**AKR7A3 – Aldo-keto reductase family 7 member A3, Homo sapiens**

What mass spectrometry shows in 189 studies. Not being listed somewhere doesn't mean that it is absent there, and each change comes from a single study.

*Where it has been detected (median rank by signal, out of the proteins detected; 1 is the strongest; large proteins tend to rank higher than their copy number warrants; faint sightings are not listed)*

- jejunal mucosa; no. 16 of 6400 (1 study)
- jejunal enterocytes; no. 38 of 6200 (1 study)
- jejunal enteroids; no. 220 of 6700 (1 study)
- small intestine epithelium; no. 80 of 890 (1 study)
- hepatocytes; no. 170 of 3500 (7 studies, 170 to 580)
- HepaRG cells; no. 130 of 2200 (3 studies, 120 to 190)
- liver; no. 190 of 4700 (20 studies, middle half 140 to 340)
- intestinal organoid monolayers (Homo sapiens with microbial community); no. 270 of 6300 (1 study)
- kidney tubulointerstitium; no. 310 of 6800 (1 study)
- primary hepatocytes; no. 270 of 4900 (3 studies, 97 to 350)
- duodenum; no. 160 of 1300 (2 studies, 130 to 190)
- kidney cortex; no. 350 of 4600 (2 studies, 340 to 350)
- kidney tubules; no. 360 of 5000 (1 study)
- hepatocyte spheroids; no. 300 of 3200 (3 studies, 230 to 360)
- ileal surface epithelium; no. 170 of 1100 (1 study)
- ileum; no. 320 of 3500 (1 study)
- TT cells; no. 520 of 8100 (1 study)
- kidney; no. 330 of 2700 (10 studies, middle half 230 to 640)
- MDA-MB-415 cells; no. 400 of 4000 (1 study)
- pancreas; no. 400 of 3600 (6 studies, 310 to 1000)
- tubulointerstitium; no. 250 of 1300 (1 study)
- mammary xenograft tumor (Homo sapiens with Mus musculus); no. 650 of 8100 (1 study)
- thyroid; no. 350 of 2200 (1 study)
- intestine; no. 370 of 2400 (2 studies, 370 to 380)
- medulla oblongata; no. 440 of 2900 (1 study)
- prostate tumor orthograft (Homo sapiens with Mus musculus); no. 450 of 3000 (1 study)
- colon goblet cells; no. 720 of 6800 (1 study)
- anus; no. 480 of 2600 (1 study)
- patient-derived tumoroids; no. 780 of 6600 (1 study)
- SW1463 cells; no. 900 of 8600 (1 study)
- liver spheroids; no. 620 of 3700 (2 studies, 300 to 930)
- pancreatic islets; no. 710 of 4700 (3 studies, 610 to 1600)
- enteroids; no. 870 of 6300 (1 study)
- endometrium; no. 720 of 4000 (1 study)
- seminal vesicle; no. 490 of 1800 (1 study)
- intestinal epithelial cell monolayers; no. 870 of 5500 (1 study)
- metastatic pancreatic ductal adenocarcinoma tumor; no. 1000 of 7000 (1 study)
- bile; no. 550 of 2000 (2 studies, 380 to 720)
- AsPC-1 cells; no. 770 of 4000 (3 studies, 760 to 1200)
- HPAF-II cells; no. 640 of 2300 (2 studies, 510 to 770)
- liver metastasis; no. 1200 of 7000 (1 study)
- exocrine pancreas; no. 1100 of 5800 (2 studies, 270 to 1900)
- exocrine pancreas parenchyma; no. 690 of 2500 (1 study)
- blood; no. 460 of 950 (1 study)
- pancreatic ductal adenocarcinoma xenograft (Homo sapiens with Mus musculus); no. 820 of 2800 (1 study)
- HT-29 cells; no. 1600 of 9100 (3 studies, 1300 to 5400)
- colon; no. 1100 of 4400 (7 studies, 900 to 1800)
- aortic smooth muscle cells; no. 1200 of 5300 (1 study)
- colon mucosa; no. 1000 of 3700 (4 studies, 750 to 1400)
- NUGC cells; no. 800 of 2200 (1 study)
- brain; no. 1200 of 4300 (2 studies, 650 to 1700)
- transplanted colon organoids; no. 1200 of 4700 (1 study)
- breast tumor; no. 1100 of 3900 (6 studies, 690 to 1700)
- pancreatic tumor; no. 1700 of 8200 (2 studies, 1600 to 1800)
- retina; no. 850 of 2100 (1 study)
- temporal lobe; no. 1200 of 3800 (1 study)
- colorectal tumor; no. 1500 of 5100 (4 studies, 1100 to 2200)
- lung adenocarcinoma cells; no. 1800 of 7100 (2 studies, 1300 to 2300)
- liver microtissues; no. 780 of 1300 (1 study)
- appendix; no. 980 of 2000 (1 study)
- LS180 cells; no. 2300 of 11000 (1 study)
- Capan-2 cells; no. 1500 of 4900 (1 study)
- colorectal adenoma; no. 1700 of 5200 (2 studies, 1400 to 1900)
- NCI-H660 cells; no. 2300 of 9500 (1 study)
- urine; no. 1100 of 2200 (3 studies, 480 to 1400)
- LS1034 cells; no. 2100 of 7900 (1 study)
- Huh1 cells; no. 1800 of 5900 (2 studies, 1400 to 2200)
- terminal ileum; no. 930 of 1500 (1 study)
- esophagus; no. 1800 of 5800 (3 studies, 590 to 1900)
- adrenal gland; no. 1700 of 4900 (2 studies, 1300 to 2100)
- CFPAC-1 cells; no. 1200 of 2300 (1 study)
- KM12SM cells; no. 2100 of 6700 (1 study)
- colon organoids; no. 1500 of 3300 (3 studies, 740 to 1500)
- occipital cortex; no. 1700 of 3800 (1 study)
- pancreatic stroma; no. 1300 of 2000 (1 study)
- OE33 cells; no. 1700 of 3700 (1 study)
- parietal cortex; no. 1700 of 3700 (1 study)
- colorectal cancer organoids; no. 2300 of 6300 (2 studies, 1900 to 2800)
- pancreatic cancer cell lines; no. 1700 of 3500 (1 study)
- SK-BR-3 cells; no. 2200 of 5700 (2 studies, 460 to 4000)
- OE19 cells; no. 1700 of 3200 (1 study)
- gastric cancer cell lines; no. 2700 of 7500 (1 study)
- brainstem; no. 2100 of 4000 (1 study)
- bile duct; no. 1700 of 2800 (2 studies, 610 to 2900)
- MOLM-13 cells; no. 2600 of 5800 (2 studies, 640 to 4600)
- breast; no. 2600 of 5900 (1 study)
- rectal cancer; no. 2300 of 4000 (1 study)
- PANC-1 cells; no. 3400 of 8600 (1 study)
- KM12C cells; no. 3200 of 6800 (1 study)
- vertebra; no. 3000 of 5700 (1 study)
- frontal cortex; no. 3000 of 5500 (2 studies, 2300 to 3600)
- imBMEP-A cells; no. 2500 of 3500 (1 study)
- GP2d cells; no. 3400 of 6200 (1 study)
- hippocampus; no. 3300 of 5300 (1 study)
- dentate gyrus; no. 3100 of 4900 (1 study)
- skull bone marrow; no. 3000 of 4300 (1 study)
- RKO cells; no. 3500 of 5900 (3 studies, 1900 to 4100)
- cerebral cortex; no. 3600 of 6100 (2 studies, 3000 to 4100)
- entorhinal cortex; no. 3200 of 4800 (1 study)
- substantia nigra; no. 3400 of 5200 (1 study)
- CA1 region of hippocampus; no. 3400 of 5300 (1 study)
- H441 cells; no. 4200 of 7700 (2 studies, 3900 to 4400)
- perirhinal cortex; no. 3400 of 4900 (1 study)
- liver sinusoidal endothelial cells; no. 4000 of 6800 (1 study)
- prefrontal cortex; no. 4500 of 8500 (1 study)
- Caco-2 cells; no. 3600 of 5500 (2 studies, 2600 to 4600)
- skull; no. 3500 of 5100 (1 study)
- pelvis; no. 3700 of 5400 (1 study)
- SW620 cells; no. 4500 of 7200 (1 study)
- white matter; no. 4400 of 6900 (1 study)
- KM12 cells; no. 4500 of 6700 (1 study)
- pancreatic neuroendocrine neoplasm; no. 4900 of 7000 (1 study)
- Huh7 cells; no. 5800 of 9500 (2 studies, 4500 to 7100)
- 1321N1 cells; no. 6500 of 11000 (1 study)
- MIA PaCa-2 cells; no. 6000 of 8600 (1 study)
- HCT116 cells; no. 6700 of 11000 (1 study)

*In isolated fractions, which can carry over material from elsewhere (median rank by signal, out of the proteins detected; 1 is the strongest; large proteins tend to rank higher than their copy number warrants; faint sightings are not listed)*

- liver, S9 fraction; no. 80 of 850 (1 study)
- primary hepatocytes, culture medium; no. 110 of 870 (1 study)
- stomach, ultrafiltrate below 10 kDa; no. 250 of 1700 (1 study)
- gastric mucus, mucus; no. 190 of 970 (1 study)
- HepaRG cells, culture medium; no. 150 of 640 (1 study)
- liver, mitochondria; no. 140 of 520 (1 study)
- liver, low-speed pellet; no. 390 of 3600 (1 study)
- liver, RIPA-soluble fraction; no. 330 of 2200 (1 study)
- retina, extracellular vesicles; no. 370 of 1300 (1 study)
- liver, microsomes; no. 700 of 3800 (1 study)

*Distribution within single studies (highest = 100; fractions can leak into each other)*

- stomach cancer cell lines 100, large intestine cancer cell lines 65, haematopoietic and lymphoid cancer cell lines 19, pleura cancer cell lines 19, down to soft tissue cancer cell lines 8
- HCC1419 cells 100, HCC38 cells 16, BT-20 cells 16, CAL-51 cells 14, down to T47D cells 11
- MDA-MB-453 cells 100, HCC2157 cells 33, HCC1599 cells 21, SUM185PE cells 17, down to BT-549 cells 14
- hepatocytes 100, Kupffer cells 2, liver sinusoidal endothelial cells 1, hepatic stellate cells 1
- MDA-MB-415 cells 100, BT-20 cells 3
- NUGC cells 100
- HuH-1 cells 100, PLC/PRF/5 cells 17, HuH-6 cells 16, HLE cells 16, down to SNU-182 cells 5
- AsPC-1 cells 100, PANC-1 cells 1
- RKO cells 100
- HuH-1 cells 100, PLC/PRF/5 cells 17, Huh-6 cells 16, HLE cells 16, down to SNU-182 cells 5

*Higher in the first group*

- triple-negative breast tumor vs matched adjacent non-tumor tissue — surgically resected breast tissue from patients with triple-negative breast cancer — 5.1-fold (n=9)
- SARS-CoV-2 infection (24 h) vs mock — human Calu-3 cells — 1.5-fold (n=3)
- differentiated cells vs stem cells — differentiated epithelial cells of human colon organoids grown in vitro vs stem cells of human colon organoids grown in vitro — 1.8-fold (n=3)
- semantic dementia vs non-demented controls — laser-capture microdissected dentate gyrus of human hippocampus — 1.5-fold (n=15)
- Barrett's esophagus vs normal esophagus — esophageal biopsies from humans — 4.9-fold (n=5)
- serum-free substitute vs fetal bovine serum at seeding, 2 weeks culture — 3D spheroids of primary human hepatocytes — 1.6-fold (n=4)
- serum-free substitute vs fetal bovine serum at seeding, 3 weeks culture — 3D spheroids of primary human hepatocytes — 1.6-fold (n=4)
- basal-out suspension culture vs Matrigel culture, both in differentiation medium for 6 days — human jejunal enteroids derived from adult stem cells — 2.8-fold (n=4)
- apical-out suspension culture vs Matrigel culture, both in differentiation medium for 6 days — human jejunal enteroids derived from adult stem cells — 4.3-fold (n=4)
- erdafitinib-resistant vs parental — human JMSU1 bladder cancer cells — 1.5-fold (n=3)
- signet ring carcinoma cells vs non-cancerous epithelial cells — laser-microdissected cells from formalin-fixed prostate tissue of a patient with signet ring cell carcinoma — quantified only in signet ring cells (n=3)
- KSFM vs MEM culture medium in RWPE-1 cells — human RWPE-1 benign prostate epithelial cells — 1.6-fold (n=3)
- semantic dementia vs non-demented controls — laser-microdissected grey matter of temporal cortex from human post-mortem brain — 2.4-fold (n=22)
- early-onset Alzheimer's disease vs age-matched cognitively unimpaired younger controls — post-mortem middle temporal lobe grey matter from human donors — 2.3-fold (n=11)

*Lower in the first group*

- Crohn's disease vs healthy control — intestinal biopsies (ileum or colon) from newly diagnosed, treatment-naive patients and healthy controls — 1.7-fold (n=67)
- chromophobe renal cell carcinoma tumour vs adjacent healthy kidney tissue — adjacent non-tumour kidney tissue from patients with chromophobe renal cell carcinoma — 9.2-fold (n=10)
- polyomavirus BK nephropathy vs stable graft function control — formalin-fixed paraffin-embedded kidney transplant biopsies from patients — 4-fold (n=5, technical repeats)
- hepatocellular carcinoma tumor vs adjacent non-tumor tissue — liver tissue from patients with hepatocellular carcinoma — 5.5-fold (n=124)
- hepatocellular carcinoma tumor vs matched adjacent non-tumor tissue — liver tissue of hepatocellular carcinoma patients — 7.4-fold (n=8)
- lymphocyte-rich hepatocellular carcinoma vs adjacent normal tissue — formalin-fixed paraffin-embedded liver tissue from patients with hepatocellular carcinoma — 2.6-fold (n=13)
- hepatocellular carcinoma tumor vs adjacent non-tumorous liver — immune cell-depleted cell pellets (tumor, hepatocyte and stromal cells) from liver tissue of patients with hepatocellular carcinoma — 4.2-fold (n=29)
- severe alcohol-related hepatitis vs healthy liver — RIPA-soluble protein fraction of human liver tissue — 3.1-fold (n=11)
- severe alcohol-related hepatitis vs alcohol-related cirrhosis — RIPA-soluble protein fraction of human liver tissue — 1.8-fold (n=12)
- LNCaP prostate cancer cells vs benign RWPE-1 cells, both in MEM — human LNCaP prostate cancer cells vs human RWPE-1 benign prostate epithelial cells — quantified only in RWPE-1 MEM (n=3)
- squamous cell carcinoma vs adenocarcinoma — early-stage non-small cell lung cancer tumours — 1.4-fold (n=32)
- ovariectomy with vehicle vs intact mice with vehicle — MM134 human lobular carcinoma cell xenograft tumours grown intraductally in mouse mammary glands — 1.7-fold (n=5)
- pancreatoblastoma vs normal — formalin-fixed paraffin-embedded pancreas tissue from people — 2.5-fold (n=9)
- pancreatic ductal adenocarcinoma vs normal — formalin-fixed paraffin-embedded pancreas tissue from people — 9.6-fold (n=9)
- PC3 prostate cancer cells vs benign RWPE-1 cells, both in MEM — human PC3 prostate cancer cells vs human RWPE-1 benign prostate epithelial cells — quantified only in RWPE-1 MEM (n=3)
- Pladienolide B (1.5 nM, 48 h) vs untreated — human SW620 colorectal adenocarcinoma cells — 1.4-fold (n=3)
- prostratin vs untreated — human U1 promonocytic cells latently infected with HIV-1 — 1.5-fold (n=3)

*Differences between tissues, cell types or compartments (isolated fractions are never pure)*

- density fraction 4 (endo-lysosomal-enriched EVs) vs fraction 1 (plasma membrane-enriched EVs) — extracellular vesicles isolated by density gradient from postmortem brain tissue of individuals with Alzheimer's disease — 1.9-fold lower (n=8)
- density fraction 7 (mitochondria-enriched EVs) vs fraction 4 (endo-lysosomal-enriched EVs) — extracellular vesicles isolated by density gradient from postmortem brain tissue of individuals with Alzheimer's disease — 2.1-fold lower (n=8)
- density fraction 8 vs fraction 1 — extracellular vesicles isolated by density gradient from postmortem brain tissue of individuals with Alzheimer's disease — 5.6-fold lower (n=5)
- exomeres vs extracellular vesicle pellet, 2D culture — conditioned medium of human DiFi colorectal cancer cells — 5.7-fold lower (n=3)
- supermeres vs extracellular vesicle pellet, 2D culture — conditioned medium of human DiFi colorectal cancer cells — quantified only in EV pellet 2D (n=3)
- supermeres vs extracellular vesicle pellet, 3D culture — conditioned medium of human DiFi colorectal cancer cells — 5.1-fold lower (n=3)
- hepatic stellate cells vs hepatocytes — Homo sapiens — 160-fold lower (n=3)
- HepG2 cells vs PH5CH hepatocytes — Homo sapiens — 1.7-fold higher (n=3)
- liver sinusoidal endothelial cells vs hepatocytes — Homo sapiens — 110-fold lower (n=3)
- ductal organoids vs exocrine tissue — Homo sapiens — 4.1-fold higher (n=2)
- islets vs exocrine tissue, non-pregnant — Homo sapiens — 9.6-fold lower (n=6)